Title: Trypanosoma brucei Tb927.10.4570, elongation factor 2 [Tb927.10.4570:mRNA-p1]

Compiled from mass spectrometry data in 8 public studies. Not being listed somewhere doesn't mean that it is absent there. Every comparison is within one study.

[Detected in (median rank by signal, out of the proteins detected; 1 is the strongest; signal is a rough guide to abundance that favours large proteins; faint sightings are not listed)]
- bloodstream form  #9 of 3900 (1 study)
- cultured cells  #15 of 3600 (3 studies, 13 to 28)

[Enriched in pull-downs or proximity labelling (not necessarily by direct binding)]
- streptavidin pull-downs of biotinylated proteins from Trypanosoma brucei bloodstream-form cells | PABP1-TurboID pull-down vs untagged wild-type control | 160x (n=3)
- anti-GFP pull-downs from procyclic-form Trypanosoma brucei brucei cells | eYFP-MVP1 pull-down vs untagged parental control, Triton X-100 high salt | 2x (n=3)
- anti-GFP pull-downs from cryomilled Trypanosoma brucei cells | TbVPS23 pull-down vs untagged control pull-down | 2.4x (n=2)
- streptavidin pull-downs from procyclic Trypanosoma brucei cells | ALPH1-TurboID (endogenous) vs parental cells without TurboID | 34x (n=2)
- streptavidin pull-downs from procyclic Trypanosoma brucei cells | CMGC kinase-TurboID vs parental cells without TurboID | quantified only in CMGC kinase bait (n=3)